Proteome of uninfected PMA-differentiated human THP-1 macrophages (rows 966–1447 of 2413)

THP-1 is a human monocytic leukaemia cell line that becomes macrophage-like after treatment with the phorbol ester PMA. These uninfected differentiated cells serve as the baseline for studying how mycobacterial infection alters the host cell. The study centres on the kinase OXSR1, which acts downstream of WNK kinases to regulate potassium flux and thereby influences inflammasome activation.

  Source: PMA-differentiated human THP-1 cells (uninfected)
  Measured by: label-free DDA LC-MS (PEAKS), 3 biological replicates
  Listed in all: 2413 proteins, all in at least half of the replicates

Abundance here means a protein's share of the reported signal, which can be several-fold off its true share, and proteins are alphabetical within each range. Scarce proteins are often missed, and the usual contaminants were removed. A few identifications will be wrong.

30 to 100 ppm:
  ABHD12
  ACAD9
  ACBD3
  ACIN1
  ACOT1
  ACSL4
  ACTR1A
  ACY1
  ADAM10
  ADGRE5
  ADPGK
  ADSL
  ADSS2
  AFG3L2
  AGFG1
  AGPS
  AHCYL1
  AK3
  ALDH16A1
  AP1B1
  AP1G1
  AP1M1
  AP2B1
  AP2M1
  AP3B1
  AP3D1
  APBB1IP
  APEH
  APMAP
  ARF4
  ARF6
  ARFGAP2
  ARHGAP17
  ARHGAP18
  ARHGAP4
  ARHGAP45
  ARHGEF1
  ARL6IP1
  ARL6IP5
  ARPC5L
  ASPH
  ATG7
  ATL3
  ATP5ME
  ATP5MF
  ATP5MK
  ATP6V1G1
  ATXN10
  BAG2
  BAG6
  BAX
  BCAT1
  BIN2
  BLVRA
  BTF3L4
  BZW2
  CAD
  CAMK2D
  CARS1
  CASP1
  CAST
  CBR1
  CBX5
  CCAR1
  CCDC124
  CDK5RAP3
  CDK6
  CENPV
  CEP170
  CHAMP1
  CHCHD2P9
  CHCHD3
  CHD4
  CHMP5
  CHORDC1
  CLINT1
  CLPP
  CLPTM1
  CLTB
  CMAS
  CNP
  COPE
  COPS2
  COPS4
  COPS5
  COX17
  COX7C
  CPPED1
  CSNK2B
  CSTF2
  CTBP1
  CTSZ
  CUTA
  CYTH4
  DAZAP1
  DCTN1
  DDAH2
  DDRGK1
  DDX3X
  DDX42
  DDX46
  DEF6
  DKC1
  DLAT
  DNAJA2
  DNAJC3
  DNAJC8
  DNASE2
  DNM2
  DPM1
  DPP7
  DRG1
  DTX3L
  DTYMK
  DUT
  DYNC1I2
  DYNC1LI1
  EBNA1BP2
  ECHDC1
  ECI1
  ECPAS
  EDC4
  EDF1
  EEA1
  EIF1AX
  EIF3M
  EIF4A2
  EIF4A3
  ENY2
  EPB41L2
  ERO1A
  ETF1
  EVI2B
  FAH
  FAM120A
  FAR2
  FARSA
  FEN1
  FHOD1
  FKBP15
  FKBP2
  FKBP4
  FLII
  FXR1
  GALK1
  GAR1
  GATD3
  GBA1
  GDI1
  GET3
  GFUS
  GGCT
  GLA
  GLMN
  GLS
  GLUL
  GNAI3
  GOLGA3
  GOLPH3
  GPC4
  GPD2
  GPNMB
  GRK2
  GSDMD
  GSPT1
  GSS
  H1-10
  HAT1
  HCFC1
  HDGFL2
  HEBP2
  HEXA
  HINT2
  HLA-H
  HMOX1
  HNRNPH2
  HNRNPUL2
  HS2ST1
  HUWE1
  ICAM1
  IDI1
  IFI35
  IFITM3
  IGF2BP2
  IGF2R
  IL1RN
  ILK
  IMPA1
  INPPL1
  IPO5
  IQGAP2
  IST1
  ITGAX
  ITGB7
  IVD
  KCNAB2
  KLC1
  KPNA2
  KPNA4
  LACTB2
  LAMP2
  LAMTOR1
  LAMTOR5
  LAT2
  LBR
  LCP2
  LEMD2
  LGALS9
  LIMS1
  LRRC47
  LRRC8C
  LSM3
  LSM4
  LSM6
  LSP1
  LUC7L2
  LUC7L3
  LYN
  M6PR
  MAGOH
  MAP1S
  MAP2K1
  MAPK1
  MARCKS
  MARCKSL1
  MAT2B
  MBNL1
  MCM2
  MCM6
  METAP2
  MGST1
  MGST3
  MOB1B
  MTHFD2
  MYBBP1A
  MYCBP
  NAA10
  NAE1
  NAGA
  NAGK
  NAMPT
  NCKAP1L
  NDUFA13
  NDUFA4
  NDUFA5
  NDUFB10
  NDUFB11
  NDUFS1
  NDUFS2
  NDUFS3
  NDUFS6
  NDUFV2
  NHP2
  NIBAN1
  NIPSNAP2
  NIT2
  NOP2
  NPLOC4
  NUP155
  NUP210
  NUP62
  NUP93
  OAT
  OCIAD1
  OGDH
  OGT
  OPA1
  OSBPL8
  OXCT1
  P4HA1
  PABPN1
  PAFAH1B2
  PAIP1
  PAPSS1
  PARVG
  PCM1
  PCNP
  PCYT1A
  PDAP1
  PDCD5
  PDCL3
  PDS5A
  PDXK
  PFAS
  PFDN4
  PGAM5
  PGRMC2
  PHF5A
  PI4K2A
  PIN1
  PITPNB
  PLAA
  PLCG2
  PLOD3
  PLPBP
  PMM2
  PMPCB
  PNN
  POLR2B
  POP1
  POR
  PPCS
  PPID
  PPIE
  PPIL1
  PPM1G
  PPP1R7
  PPP3CA
  PREB
  PRKAR1A
  PRMT5
  PRPF3
  PRPF40A
  PRPF6
  PRRC2C
  PSMB3
  PSMD12
  PSMD14
  PSMD8
  PSMD9
  PTER
  PTPN12
  PTPN7
  PTPRE
  PYGB
  Q6ZSR9 (Uncharacterized protein FLJ45252)
  QKI
  RAB11B
  RAB13
  RAB21
  RAB31
  RAB8A
  RAD50
  RANBP2
  RBM25
  RBM4
  RCN1
  RECQL
  RHOC
  RNF213
  RO60
  RP2
  RPA2
  RPS23
  RPS27L
  RSU1
  RTRAF
  SAE1
  SAMD9
  SAMM50
  SAP18
  SAR1A
  SAR1B
  SART3
  SCCPDH
  SDCBP
  SDF2L1
  SDHB
  SDSL
  SEC11A
  SEC24C
  SEC31A
  SEPHS1
  SEPTIN11
  SEPTIN7
  SF3A3
  SF3B4
  SFXN1
  SH3GL1
  SLC16A1
  SLC17A5
  SLC1A4
  SLC25A24
  SLC2A1
  SLC7A5
  SLIRP
  SLK
  SMARCA5
  SMC1A
  SMC3
  SNRPA
  SNRPB
  SNRPB2
  SNRPC
  SNRPE
  SNRPG
  SNX6
  SOD2
  SON
  SPAG9
  SPCS1
  SPCS2
  SPCS3
  SRM
  SRP54
  SRP72
  SRRM1
  SRSF10
  SRSF11
  SRSF2
  SRSF9
  STIM1
  STT3B
  STX12
  SUCLA2
  SUCLG2
  SUGT1
  SUMF2
  SUMO1
  SUN2
  SUPT5H
  SURF4
  SWAP70
  TARDBP
  TBL2
  TCERG1
  TCIRG1
  TES
  TFAM
  TFG
  TFRC
  TGFB1
  TGOLN2
  THOP1
  TIAL1
  TIMM13
  TIMM44
  TIMM50
  TM9SF2
  TM9SF3
  TMCO1
  TMED4
  TMED5
  TMEM165
  TMEM33
  TMOD3
  TMT1B
  TMX3
  TNFAIP8L2
  TOM1
  TOMM20
  TOMM22
  TOMM34
  TOMM40
  TOMM70
  TOP2B
  TRA2B
  TRIM21
  TUBB3
  TXN2
  U2SURP
  UBA6
  UBE2L6
  UBQLN1
  UBR4
  UBTF
  UBXN1
  UCHL5
  UFL1
  UFM1
  UGDH
  UPF1
  UQCR10
  UQCRH
  UROD
  USP5
  USP7
  VAC14
  VAMP3
  VBP1
  VPS25
  VPS26A
  VPS4B
  VTA1
  WASF2
  WNK1
  XRN2
  ZC3H11A
  ZFR
  ZNF207

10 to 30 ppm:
  RAB8B
  RPE